Proteins near TurboID-tagged STAT1 after 20 min of IFN-α2 in human MRC-5/hTERT lung fibroblasts

STAT1 is phosphorylated by JAK1 and TYK2 after type I interferon engages its receptor, and then forms the ISGF3 complex with STAT2 and IRF9. Serum-starved, hTERT-immortalized human lung fibroblasts expressing STAT1 fused to the TurboID biotin ligase were treated with IFN-α2 for 20 min, with biotin present for the final 15 min. Biotinylated neighbours were captured on streptavidin and compared with cells expressing TurboID-GFP under the same treatment.

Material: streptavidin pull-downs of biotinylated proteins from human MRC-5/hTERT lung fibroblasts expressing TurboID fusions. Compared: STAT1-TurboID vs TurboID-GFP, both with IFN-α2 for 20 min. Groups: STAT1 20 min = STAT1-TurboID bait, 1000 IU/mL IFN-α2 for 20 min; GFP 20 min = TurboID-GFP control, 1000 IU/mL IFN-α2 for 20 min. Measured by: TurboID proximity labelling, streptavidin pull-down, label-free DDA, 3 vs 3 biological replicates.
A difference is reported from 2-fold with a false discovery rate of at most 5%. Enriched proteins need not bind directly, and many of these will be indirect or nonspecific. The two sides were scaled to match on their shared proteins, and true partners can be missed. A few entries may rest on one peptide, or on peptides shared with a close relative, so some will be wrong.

Of 1638 proteins compared, 189 were enriched.

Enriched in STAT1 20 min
Signal transducer and activator of transcription 1-alpha/beta (STAT1): 150x, 3/3 agree, q=0.0002; NudC domain-containing protein 3 (NUDCD3): 41x, 2/2 agree, q=0.02; Major facilitator superfamily domain-containing protein 10 (MFSD10): 18x, 3/3 agree, q=0.05; Eukaryotic translation initiation factor 2 subunit 2 (EIF2S2): 13x, 3/3 agree, q=0.03; Ribosomal protein eL42-like (RPL36AL): 13x, 3/3 agree, q=0.04; Ras-related protein R-Ras2 (RRAS2): 12x, 3/3 agree, q=0.02; Ribosome production factor 2 homolog (RPF2): 11x, 3/3 agree, q=0.01; Large ribosomal subunit protein uL16m (MRPL16): 9.1x, 3/3 agree, q=0.008; Insulin-like growth factor 2 mRNA-binding protein 3 (IGF2BP3): 7.4x, 3/3 agree, q=0.005; Sterol-4-alpha-carboxylate 3-dehydrogenase, decarboxylating (NSDHL): 7.1x, 3/3 agree, q=0.02; 60 kDa heat shock protein, mitochondrial (HSPD1): 7x, 3/3 agree, q=0.05; 2,4-dienoyl-CoA reductase [(3E)-enoyl-CoA-producing], mitochondrial (DECR1): 7x, 3/3 agree, q=0.01; DnaJ homolog subfamily A member 1 (DNAJA1): 6.7x, 3/3 agree, q=0.03; ELAV-like protein 1 (ELAVL1): 6.4x, 3/3 agree, q=0.02; Translocon-associated protein subunit delta (SSR4): 6.3x, 3/3 agree, q=0.009; Ras-related protein Rab-18 (RAB18): 6.1x, 3/3 agree, q=0.01; Non-selective voltage-gated ion channel VDAC1 (VDAC1): 5.9x, 3/3 agree, q=0.008; Dual specificity mitogen-activated protein kinase kinase 1 (MAP2K1): 5.8x, 3/3 agree, q=0.04; Cytochrome b-c1 complex subunit 2, mitochondrial (UQCRC2): 5.6x, 3/3 agree, q=0.02; UMP-CMP kinase (CMPK1): 5.5x, 3/3 agree, q=0.03; Peroxiredoxin-5, mitochondrial (PRDX5): 5.4x, 3/3 agree, q=0.04; Ribosome maturation protein SBDS (SBDS): 5.3x, 3/3 agree, q=0.02; Hypoxia up-regulated protein 1 (HYOU1): 5.2x, 3/3 agree, q=0.04; Transcriptional activator protein Pur-alpha (PURA): 5x, 3/3 agree, q=0.03; Lactadherin (MFGE8): 5x, 3/3 agree, q=0.02; Tricarboxylate transport protein, mitochondrial (SLC25A1): 4.9x, 3/3 agree, q=0.03; Large ribosomal subunit protein eL30 (RPL30): 4.4x, 3/3 agree, q=0.02; Dual specificity mitogen-activated protein kinase kinase 3 (MAP2K3): 4.4x, 3/3 agree, q=0.02; Large ribosomal subunit protein eL24 (RPL24): 4.3x, 3/3 agree, q=0.007; Adenosine 3'-phospho 5'-phosphosulfate transporter 1 (SLC35B2): 4.3x, 3/3 agree, q=0.04.
Sideroflexin-1 (SFXN1): 4.2x, 3/3 agree, q=0.01; Signal transducer and activator of transcription 3 (STAT3): 3.9x, 3/3 agree, q=0.009; Large ribosomal subunit protein eL33 (RPL35A): 3.9x, 3/3 agree, q=0.008; Proteasomal ubiquitin receptor ADRM1 (ADRM1): 3.8x, 3/3 agree, q=0.02; Prelamin-A/C (LMNA): 3.8x, 3/3 agree, q=0.007; FK506-binding protein 15 (FKBP15): 3.7x, 3/3 agree, q=0.03; Large ribosomal subunit protein uL24 (RPL26): 3.7x, 3/3 agree, q=0.02; Tubulin gamma-1 chain (TUBG1): 3.7x, 3/3 agree, q=0.02; Interferon-induced, double-stranded RNA-activated protein kinase (EIF2AK2): 3.6x, 3/3 agree, q=0.03; Isocitrate dehydrogenase [NADP], mitochondrial (IDH2): 3.6x, 3/3 agree, q=0.03; Tyrosine-protein phosphatase non-receptor type 11 (PTPN11): 3.5x, 3/3 agree, q=0.04; Ribosomal protein eS27-like (RPS27L): 3.4x, 3/3 agree, q=0.02; Small ribosomal subunit protein uS9 (RPS16): 3.4x, 3/3 agree, q=0.005; Large ribosomal subunit protein uL14 (RPL23): 3.4x, 3/3 agree, q=0.008; Galactokinase (GALK1): 3.3x, 3/3 agree, q=0.01; Insulin-like growth factor 2 mRNA-binding protein 1 (IGF2BP1): 3.3x, 3/3 agree, q=0.01; Clathrin interactor 1 (CLINT1): 3.3x, 3/3 agree, q=0.008; Large ribosomal subunit protein eL22 (RPL22): 3.3x, 3/3 agree, q=0.009; Large ribosomal subunit protein eL36 (RPL36): 3.3x, 3/3 agree, q=0.03; Dolichol-phosphate mannosyltransferase subunit 1 (DPM1): 3.2x, 3/3 agree, q=0.01; Large ribosomal subunit protein uL16 (RPL10): 3.2x, 3/3 agree, q=0.02; Tenascin (TNC): 3.1x, 3/3 agree, q=0.04; Small ribosomal subunit protein eS4, X isoform (RPS4X): 3.1x, 3/3 agree, q=0.008; Small ribosomal subunit protein uS3 (RPS3): 3.1x, 3/3 agree, q=0.005; ATP synthase F(1) complex subunit gamma, mitochondrial (ATP5F1C): 3.1x, 3/3 agree, q=0.007; Trifunctional enzyme subunit beta, mitochondrial (HADHB): 3.1x, 3/3 agree, q=0.02; Small ribosomal subunit protein eS4, Y isoform 1 (RPS4Y1): 3.1x, 3/3 agree, q=0.02; Large ribosomal subunit protein uL18 (RPL5): 3.1x, 3/3 agree, q=0.007; Large ribosomal subunit protein eL21 (RPL21): 3x, 3/3 agree, q=0.02; Large ribosomal subunit protein uL5 (RPL11): 3x, 3/3 agree, q=0.008.
Profilin-2 (PFN2): 3x, 3/3 agree, q=0.02; T-complex protein 1 subunit gamma (CCT3): 3x, 3/3 agree, q=0.01; Programmed cell death 6-interacting protein (PDCD6IP): 3x, 3/3 agree, q=0.009; Cathepsin B (CTSB): 3x, 3/3 agree, q=0.01; Large ribosomal subunit protein uL15 (RPL27A): 3x, 3/3 agree, q=0.01; Small ribosomal subunit protein eS1 (RPS3A): 3x, 3/3 agree, q=0.02; F-actin-capping protein subunit alpha-2 (CAPZA2): 2.9x, 3/3 agree, q=0.01; Large ribosomal subunit protein uL22 (RPL17): 2.9x, 3/3 agree, q=0.05; Ribosomal L1 domain-containing protein 1 (RSL1D1): 2.9x, 3/3 agree, q=0.03; Dolichyl-diphosphooligosaccharide--protein glycosyltransferase subunit KCP2 (KRTCAP2): 2.9x, 2/2 agree, q=0.04; Signal transducer and activator of transcription 2 (STAT2): 2.9x, 3/3 agree, q=0.008; Large ribosomal subunit protein eL18 (RPL18): 2.8x, 3/3 agree, q=0.01; Glyceraldehyde-3-phosphate dehydrogenase (GAPDH): 2.8x, 3/3 agree, q=0.02; Small ribosomal subunit protein eS8 (RPS8): 2.8x, 3/3 agree, q=0.008; Histone H2B type 1-D (H2BC5): 2.8x, 3/3 agree, q=0.009; Cysteine and histidine-rich domain-containing protein 1 (CHORDC1): 2.8x, 3/3 agree, q=0.02; Calpain-1 catalytic subunit (CAPN1): 2.8x, 3/3 agree, q=0.05; Kinesin-like protein KIF13A (KIF13A): 2.7x, 3/3 agree, q=0.02; L-lactate dehydrogenase A chain (LDHA): 2.7x, 3/3 agree, q=0.02; Large ribosomal subunit protein eL20 (RPL18A): 2.7x, 3/3 agree, q=0.008; Large ribosomal subunit protein eL27 (RPL27): 2.7x, 3/3 agree, q=0.03; Hexokinase-1 (HK1): 2.7x, 3/3 agree, q=0.05; Large ribosomal subunit protein eL6 (RPL6): 2.7x, 3/3 agree, q=0.007; Large ribosomal subunit protein eL28 (RPL28): 2.6x, 3/3 agree, q=0.01; Small ribosomal subunit protein eS27 (RPS27): 2.6x, 3/3 agree, q=0.008; Ras-related protein Rab-3B (RAB3B): 2.6x, 3/3 agree, q=0.01; Annexin A5 (ANXA5): 2.6x, 3/3 agree, q=0.01; N-alpha-acetyltransferase 10 (NAA10): 2.5x, 3/3 agree, q=0.04; Large ribosomal subunit protein eL13 (RPL13): 2.5x, 3/3 agree, q=0.008; ATP synthase F(1) complex subunit alpha, mitochondrial (ATP5F1A): 2.5x, 3/3 agree, q=0.01.
Heat shock protein beta-6 (HSPB6): 2.5x, 3/3 agree, q=0.04; Large ribosomal subunit protein uL6 (RPL9): 2.5x, 3/3 agree, q=0.02; Cofilin-1 (CFL1): 2.5x, 3/3 agree, q=0.03; ER lumen protein-retaining receptor 3 (KDELR3): 2.5x, 3/3 agree, q=0.03; Small ribosomal subunit protein uS10 (RPS20): 2.5x, 3/3 agree, q=0.009; Protein-glutamine gamma-glutamyltransferase 2 (TGM2): 2.4x, 3/3 agree, q=0.05; Small ribosomal subunit protein eS24 (RPS24): 2.4x, 3/3 agree, q=0.02; RNA-binding protein Raly (RALY): 2.4x, 3/3 agree, q=0.02; Non-selective voltage-gated ion channel VDAC3 (VDAC3): 2.4x, 3/3 agree, q=0.05; rRNA 2'-O-methyltransferase fibrillarin (FBL): 2.4x, 3/3 agree, q=0.05; Large ribosomal subunit protein eL32 (RPL32): 2.4x, 3/3 agree, q=0.03; Signal peptidase complex catalytic subunit SEC11A (SEC11A): 2.4x, 3/3 agree, q=0.03; Small ribosomal subunit protein eS7 (RPS7): 2.3x, 3/3 agree, q=0.02; Small ribosomal subunit protein uS17 (RPS11): 2.3x, 3/3 agree, q=0.009; BOS complex subunit NCLN (NCLN): 2.3x, 3/3 agree, q=0.04; Heterogeneous nuclear ribonucleoprotein A0 (HNRNPA0): 2.3x, 3/3 agree, q=0.04; Very-long-chain 3-oxoacyl-CoA reductase (HSD17B12): 2.3x, 3/3 agree, q=0.04; Large ribosomal subunit protein uL2 (RPL8): 2.3x, 3/3 agree, q=0.02; Heterogeneous nuclear ribonucleoprotein H (HNRNPH1): 2.3x, 3/3 agree, q=0.04; Parkinson disease protein 7 (PARK7): 2.3x, 3/3 agree, q=0.03; GTP-binding nuclear protein Ran (RAN): 2.2x, 3/3 agree, q=0.02; Small ribosomal subunit protein uS4 (RPS9): 2.2x, 3/3 agree, q=0.01; Large ribosomal subunit protein eL34 (RPL34): 2.2x, 3/3 agree, q=0.02; T-complex protein 1 subunit delta (CCT4): 2.2x, 3/3 agree, q=0.02; Raftlin (RFTN1): 2.2x, 3/3 agree, q=0.03; ADP/ATP translocase 2 (SLC25A5): 2.2x, 3/3 agree, q=0.009; Small ribosomal subunit protein eS6 (RPS6): 2.2x, 3/3 agree, q=0.01; Ribose-phosphate pyrophosphokinase 1 (PRPS1): 2.2x, 3/3 agree, q=0.03; Atlastin-3 (ATL3): 2.2x, 3/3 agree, q=0.03; ADP-ribosylation factor 5 (ARF5): 2.2x, 3/3 agree, q=0.03.
ADP-ribosylation factor 4 (ARF4): 2.2x, 3/3 agree, q=0.01; NADH dehydrogenase [ubiquinone] 1 alpha subcomplex subunit 10, mitochondrial (NDUFA10): 2.1x, 3/3 agree, q=0.03; Ubiquitin-conjugating enzyme E2 D2 (UBE2D2): 2.1x, 3/3 agree, q=0.04; C-1-tetrahydrofolate synthase, cytoplasmic (MTHFD1): 2.1x, 3/3 agree, q=0.04; Heat shock protein beta-1 (HSPB1): 2.1x, 3/3 agree, q=0.01; Tubulin beta-2A chain (TUBB2A): 2.1x, 3/3 agree, q=0.01; Small ribosomal subunit protein uS8 (RPS15A): 2.1x, 3/3 agree, q=0.03; Serpin H1 (SERPINH1): 2.1x, 3/3 agree, q=0.02; Acyl-coenzyme A thioesterase 9, mitochondrial (ACOT9): 2.1x, 3/3 agree, q=0.02; Tubulin beta-3 chain (TUBB3): 2.1x, 3/3 agree, q=0.03; Large ribosomal subunit protein eL38 (RPL38): 2.1x, 3/3 agree, q=0.04; ADP-ribosylation factor-like protein 1 (ARL1): 2.1x, 3/3 agree, q=0.03; Tubulin beta-6 chain (TUBB6): 2x, 3/3 agree, q=0.01; Very-long-chain enoyl-CoA reductase (TECR): 2x, 3/3 agree, q=0.04; Small ribosomal subunit protein uS5 (RPS2): 2x, 3/3 agree, q=0.02; Histone H4 (H4C1): 2x, 3/3 agree, q=0.03; Tubulin beta-4B chain (TUBB4B): 2x, 3/3 agree, q=0.01.

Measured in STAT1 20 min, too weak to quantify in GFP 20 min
Nesprin-1 (SYNE1): 3/3 replicates; AF4/FMR2 family member 1 (AFF1): 3/3 replicates; Alpha-aminoadipic semialdehyde synthase, mitochondrial (AASS): 3/3 replicates; DnaJ homolog subfamily A member 2 (DNAJA2): 3/3 replicates; Ribosomal protein uL24-like (RPL26L1): 3/3 replicates; Rho-related GTP-binding protein RhoG (RHOG): 3/3 replicates; Succinate--CoA ligase [ADP/GDP-forming] subunit alpha, mitochondrial (SUCLG1): 3/3 replicates; Transmembrane emp24 domain-containing protein 10 (TMED10): 3/3 replicates; Ras-related protein Rab-5B (RAB5B): 3/3 replicates; [F-actin]-monooxygenase MICAL1 (MICAL1): 3/3 replicates; Mitochondrial glutamate carrier 1 (SLC25A22): 3/3 replicates; Solute carrier family 38 member 10 (SLC38A10): 3/3 replicates; Ras-related protein Rab-13 (RAB13): 3/3 replicates.
RNA binding protein fox-1 homolog 2 (RBFOX2): 3/3 replicates; Serine protease HTRA1 (HTRA1): 3/3 replicates; Prolyl 3-hydroxylase 1 (P3H1): 3/3 replicates; NADH dehydrogenase [ubiquinone] iron-sulfur protein 7, mitochondrial (NDUFS7): 3/3 replicates; Beta-1-syntrophin (SNTB1): 3/3 replicates; Mitochondrial import receptor subunit TOM40 homolog (TOMM40): 3/3 replicates; C-terminal-binding protein 2 (CTBP2): 3/3 replicates; E3 ubiquitin-protein ligase HECTD1 (HECTD1): 3/3 replicates; Probable ATP-dependent RNA helicase DDX27 (DDX27): 3/3 replicates; Low molecular weight phosphotyrosine protein phosphatase (ACP1): 3/3 replicates; Protein NDRG3 (NDRG3): 3/3 replicates; Smoothelin (SMTN): 3/3 replicates; Eukaryotic initiation factor 4A-II (EIF4A2): 3/3 replicates.
Translation initiation factor eIF2B subunit alpha (EIF2B1): 3/3 replicates; Guanylate-binding protein 1 (GBP1): 3/3 replicates; Saccharopine dehydrogenase-like oxidoreductase (SCCPDH): 3/3 replicates; Diphosphoinositol polyphosphate phosphohydrolase 2 (NUDT4): 3/3 replicates; Myeloid differentiation primary response protein MyD88 (MYD88): 3/3 replicates; Calpain-5 (CAPN5): 3/3 replicates; Phosphatidylinositol 4-phosphate 5-kinase type-1 gamma (PIP5K1C): 3/3 replicates; GTP-binding protein 1 (GTPBP1): 3/3 replicates; BTB/POZ domain-containing protein 8 (BTBD8): 3/3 replicates; RNA-binding protein 28 (RBM28): 3/3 replicates; Mitochondrial dicarboxylate carrier (SLC25A10): 3/3 replicates; Dynein light chain 2, cytoplasmic (DYNLL2): 3/3 replicates; Stomatin-like protein 2, mitochondrial (STOML2): 3/3 replicates.
Ribonuclease inhibitor (RNH1): 3/3 replicates; Cytochrome c oxidase subunit 7A2, mitochondrial (COX7A2): 3/3 replicates; Heterogeneous nuclear ribonucleoprotein L-like (HNRNPLL): 3/3 replicates; Complex I assembly factor ACAD9, mitochondrial (ACAD9): 3/3 replicates; Exosome complex exonuclease RRP44 (DIS3): 3/3 replicates; Exportin-7 (XPO7): 3/3 replicates; Small ribosomal subunit protein eS17 (RPS17): 3/3 replicates; Dynein light chain roadblock-type 1 (DYNLRB1): 3/3 replicates; ER membrane protein complex subunit 3 (EMC3): 3/3 replicates; Dynein light chain Tctex-type 1 (DYNLT1): 3/3 replicates; Small ribosomal subunit protein uS2m (MRPS2): 3/3 replicates; Thrombospondin type-1 domain-containing protein 4 (THSD4): 3/3 replicates; Phosphatidate cytidylyltransferase, mitochondrial (TAMM41): 3/3 replicates.

The Hsp40 co-chaperones DNAJA1 and DNAJA2 are both enriched, with DNAJA2 detected in the STAT1 pull-downs but not in the GFP control. Ribosomal, ER and mitochondrial proteins also appear. They may partly reflect the cytoplasmic location of STAT1 compared with the diffuse GFP control.